# Rattus norvegicus Adenosine 3'-phospho 5'-phosphosulfate transporter 2 (Slc35b3)

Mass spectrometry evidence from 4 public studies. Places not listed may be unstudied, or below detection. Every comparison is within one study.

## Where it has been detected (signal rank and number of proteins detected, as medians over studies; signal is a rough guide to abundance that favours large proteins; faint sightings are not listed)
- kidney tubules [#3900 of 5900 (1 study)]
- bone marrow mesenchymal stromal cells [#4300 of 7300 (1 study)]
- glomerulus [#4200 of 6200 (1 study)]
- INS-1E cells [#6400 of 10000 (1 study)]

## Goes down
- membrane-enriched fraction of rat L6 myoblast cell line differentiated into myotubes | 3 days of differentiation vs undifferentiated myoblasts | 1.9-fold (n=3)
- membrane-enriched fraction of rat L6 myoblast cell line differentiated into myotubes | 7-day myotubes vs undifferentiated myoblasts | 2.5-fold (n=3)

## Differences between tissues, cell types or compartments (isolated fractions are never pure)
- Rattus norvegicus INS-1E cells | membrane fraction vs total lysate | 2.5-fold higher (n=3)